Title: Mus musculus Ubiquitin carboxyl-terminal hydrolase 4 (Usp4) (entries 1 to 160 of 321)

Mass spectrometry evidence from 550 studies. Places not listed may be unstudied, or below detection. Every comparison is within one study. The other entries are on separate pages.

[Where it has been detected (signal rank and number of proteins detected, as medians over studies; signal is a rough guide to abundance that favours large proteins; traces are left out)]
  embryo head  rank 540 of 7400 (1 study)
  MH22a cells  rank 540 of 6300 (1 study)
  primary neurons  rank 790 of 9200 (1 study)
  B16-F10 cells  rank 730 of 7400 (1 study)
  N9 microglia  rank 750 of 6300 (1 study)
  ML-1 cells  rank 850 of 7000 (1 study)
  cortical astrocytes  rank 840 of 6500 (1 study)
  activated CD4+ T cells  rank 720 of 4600 (2 studies)
  lens fiber cells  rank 530 of 2300 (1 study)
  testis  rank 910 of 5500 (8 studies, middle half 610 to 1800)
  adipose tissue  rank 1000 of 6500 (1 study)
  diaphragm  rank 1000 of 6100 (1 study)
  round spermatids  rank 1000 of 6100 (2 studies, 770 to 1300)
  AML cells  rank 1000 of 5600 (1 study)
  pericytes  rank 1000 of 5000 (1 study)
  NSC-34 cells  rank 1100 of 6300 (1 study)
  B16 cells  rank 1100 of 5600 (1 study)
  lymph node T cells  rank 1200 of 7000 (1 study)
  blood progenitor cells  rank 1300 of 8300 (1 study)
  activated B cells  rank 1300 of 7800 (2 studies, 910 to 1700)
  MutuDC cells  rank 1200 of 6400 (1 study)
  CLU177 cells  rank 960 of 4100 (1 study)
  cortical neurons (Mus musculus with West Nile virus)  rank 1000 of 4800 (1 study)
  lineage-negative bone marrow cells  rank 960 of 4000 (1 study)
  somites  rank 1300 of 7500 (1 study)
  E0771 cells  rank 1200 of 6000 (1 study)
  glomeruli  rank 1500 of 9700 (1 study)
  Ba/F3 cells  rank 1100 of 4900 (3 studies, 1100 to 1300)
  anterior presomitic mesoderm  rank 1400 of 7500 (1 study)
  retinal progenitor cells  rank 1100 of 4700 (1 study)
  mini-oocytes  rank 1300 of 6000 (1 study)
  reticulocytes  rank 740 of 2000 (1 study)
  Th2 cells  rank 1400 of 7200 (2 studies, 440 to 2400)
  γδT17 cells  rank 1300 of 6100 (1 study)
  spinal cord neural stem cells  rank 1200 of 5400 (1 study)
  Th17 cells  rank 1300 of 6000 (1 study)
  embryonic cerebral cortex  rank 1300 of 6200 (2 studies, 950 to 1700)
  posterior presomitic mesoderm  rank 1500 of 7400 (1 study)
  naive CD4+ T cells  rank 1200 of 4500 (1 study)
  leukemia stem cells  rank 1300 of 6100 (2 studies, 370 to 2300)
  B cells  rank 1300 of 6000 (3 studies, 890 to 1700)
  peritoneal mast cells  rank 1200 of 4700 (1 study)
  muscle  rank 1100 of 3500 (3 studies, 540 to 1300)
  cytotoxic T cells  rank 1500 of 6600 (5 studies, 1200 to 1600)
  rectus femoris muscle  rank 960 of 2700 (1 study)
  lens  rank 1000 of 3100 (2 studies, 850 to 1200)
  paw skin  rank 1600 of 6900 (2 studies, 1400 to 1700)
  preCFU-E bone marrow progenitors  rank 1300 of 4400 (1 study)
  T cells  rank 1500 of 6100 (3 studies, 1400 to 2200)
  liver endothelial cells  rank 1300 of 4100 (1 study)
  preMegE bone marrow progenitors  rank 1300 of 4200 (1 study)
  bone marrow pro/pre-B cells  rank 1300 of 4200 (1 study)
  spermatogonia  rank 1500 of 5900 (2 studies, 1400 to 1700)
  spleen  rank 1600 of 6600 (11 studies, middle half 1300 to 2000)
  thymus  rank 1800 of 7800 (3 studies, 960 to 2600)
  neuroblastoma tumor  rank 1900 of 8200 (2 studies, 1000 to 2700)
  colon epithelial cells  rank 1700 of 6800 (3 studies, 1200 to 1800)
  oocytes  rank 1200 of 3600 (4 studies, 940 to 1700)
  iKras PDAC cells  rank 1500 of 5100 (1 study)
  bone marrow neutrophils  rank 1300 of 4000 (3 studies, 780 to 1300)
  activated splenocytes  rank 1500 of 5000 (1 study)
  C2C12 cells  rank 1600 of 6100 (2 studies, 1200 to 2000)
  head  rank 1600 of 5800 (1 study)
  liver sinusoidal endothelial cells  rank 1700 of 6500 (1 study)
  preosteoclasts  rank 1600 of 5600 (1 study)
  macrophages  rank 1600 of 5500 (2 studies, 1200 to 1900)
  neocortex  rank 1500 of 5100 (1 study)
  kidney glomerulus  rank 2000 of 8800 (1 study)
  bone marrow-derived macrophages  rank 1500 of 5100 (11 studies, middle half 1000 to 2000)
  neural progenitor cells  rank 1500 of 4600 (2 studies, 1100 to 1900)
  spleen B cells  rank 1700 of 5900 (2 studies, 1500 to 1900)
  Hoxb8-derived macrophages  rank 1600 of 5100 (2 studies, 1300 to 1800)
  peritoneal exudate cells  rank 1500 of 4700 (1 study)
  tenocytes  rank 1800 of 6200 (1 study)
  LLC cells  rank 1700 of 5500 (1 study)
  thalamus  rank 2100 of 8800 (1 study)
  osteoclasts  rank 1300 of 3400 (1 study)
  sperm  rank 1500 of 4200 (3 studies, 940 to 1500)
  pancreatic cancer organoids  rank 1600 of 5100 (1 study)
  CGR8 cells  rank 1800 of 6000 (1 study)
  lung fibroblasts  rank 1900 of 7100 (1 study)
  CD8+ T cells  rank 1900 of 6700 (11 studies, middle half 1500 to 2400)
  CD4+ T cells  rank 2000 of 7100 (7 studies, 1100 to 3900)
  bEnd.3 cells  rank 1700 of 5300 (2 studies, 1600 to 1900)
  heart left ventricle  rank 1700 of 5000 (3 studies, 1500 to 1800)
  hepatocytes  rank 2100 of 7600 (3 studies, 1500 to 3500)
  lung tumor  rank 1800 of 5500 (1 study)
  pancreas  rank 2000 of 7000 (3 studies, 1700 to 3500)
  saliva  rank 1200 of 2700 (1 study)
  embryonic stem cells  rank 1700 of 5100 (22 studies, middle half 1300 to 2400)
  full-grown oocytes  rank 1400 of 3200 (2 studies)
  cancer-associated fibroblasts  rank 1800 of 5500 (1 study)
  IMG microglial cells  rank 2100 of 7700 (2 studies, 2100 to 2200)
  embryonic fibroblasts  rank 1800 of 5700 (22 studies, middle half 1300 to 2300)
  nucleus pulposus  rank 1600 of 4300 (1 study)
  bone marrow  rank 1900 of 6200 (3 studies, 990 to 2400)
  oocytes and preimplantation embryos  rank 1300 of 2600 (1 study)
  nucleus accumbens  rank 1800 of 5400 (1 study)
  immortalized macrophages  rank 1800 of 4900 (1 study)
  fibroblasts  rank 2000 of 6400 (2 studies, 1800 to 2200)
  muscle satellite cells  rank 1300 of 2700 (1 study)
  Hepa 1-6 cells  rank 2200 of 7800 (1 study)
  distal colon  rank 2000 of 6000 (1 study)
  podocytes  rank 1900 of 5500 (2 studies)
  forebrain  rank 2200 of 7600 (1 study)
  skeletal muscle  rank 1500 of 3700 (12 studies, middle half 1200 to 2000)
  submandibular gland  rank 1600 of 3900 (1 study)
  lung neutrophils  rank 1600 of 4000 (2 studies, 1200 to 2000)
  gastruloids  rank 1800 of 5000 (1 study)
  neural stem cells  rank 2100 of 6500 (2 studies, 2000 to 2200)
  hippocampal neurons  rank 2200 of 7300 (2 studies, 1900 to 2500)
  lung  rank 2000 of 6000 (16 studies, middle half 1400 to 2500)
  ileum  rank 2000 of 6100 (1 study)
  alveolar type 2 cells  rank 1600 of 3700 (1 study)
  RAW264.7 cells  rank 1800 of 5100 (4 studies, 1700 to 2800)
  bone marrow monocytes  rank 1700 of 4100 (1 study)
  natural killer cells  rank 1800 of 4600 (1 study)
  cardiac endothelial cells  rank 1200 of 2100 (1 study)
  gastric epithelial cells  rank 1700 of 4400 (1 study)
  cardiac outflow tract  rank 2100 of 6200 (1 study)
  embryo  rank 1900 of 5400 (2 studies, 1900 to 2000)
  glomerular endothelial cells  rank 1700 of 4000 (1 study)
  pre-B cells  rank 1500 of 3000 (2 studies, 1400 to 1500)
  sublingual gland  rank 1700 of 3900 (1 study)
  femur  rank 2100 of 6200 (1 study)
  liver  rank 2000 of 5300 (67 studies, middle half 1500 to 2400)
  T-cell blasts  rank 1700 of 4100 (1 study)
  cortical thymic epithelial cells  rank 1500 of 2900 (1 study)
  proximal colon  rank 2100 of 5900 (1 study)
  brain endothelial cells  rank 2000 of 5500 (3 studies, 1800 to 3400)
  stomach  rank 2400 of 7700 (3 studies, 2300 to 2500)
  colon (Mus musculus with Citrobacter rodentium)  rank 1900 of 4700 (1 study)
  hematopoietic progenitor cells  rank 2300 of 6600 (1 study)
  kidney medullary cells  rank 1800 of 4200 (1 study)
  large intestine  rank 2400 of 7300 (1 study)
  cerebral cortex  rank 2300 of 6700 (8 studies, middle half 1900 to 2700)
  TtT/GF cells  rank 1200 of 2000 (1 study)
  skin fibroblasts  rank 2100 of 5400 (1 study)
  blood basophils  rank 1700 of 3700 (1 study)
  forearm bone  rank 2300 of 6400 (1 study)
  neural retina  rank 2300 of 6200 (2 studies, 2100 to 2400)
  soleus muscle  rank 2000 of 4800 (5 studies, 1200 to 2800)
  spleen T cells  rank 1700 of 3300 (1 study)
  pelvis  rank 2200 of 6100 (1 study)
  skin  rank 1500 of 2600 (4 studies, 570 to 1900)
  immortalized bone marrow-derived macrophages  rank 2100 of 5100 (3 studies, 1300 to 3500)
  mammary tumor cells  rank 1500 of 2700 (1 study)
  1-cell embryo  rank 1400 of 2500 (1 study)
  colon  rank 1800 of 3900 (9 studies, middle half 1600 to 1900)
  synovial fluid  rank 1300 of 2000 (1 study)
  marginal zone B cells  rank 2100 of 4900 (1 study)
  splenic marginal zone B cells  rank 2100 of 4900 (1 study)
  intestinal organoids  rank 2200 of 5300 (2 studies, 1900 to 2400)
  cortical neurons  rank 2300 of 5800 (6 studies, 1100 to 3000)
  peritoneal macrophages  rank 2500 of 6800 (1 study)
  MPC3 cells  rank 1500 of 2500 (1 study)
  ovary  rank 2500 of 6900 (2 studies, 2300 to 2700)
  cultured microglia  rank 2500 of 7000 (1 study)
  calvarial osteoblasts  rank 2100 of 4800 (1 study)
  olfactory bulb  rank 2100 of 4800 (2 studies, 1800 to 2400)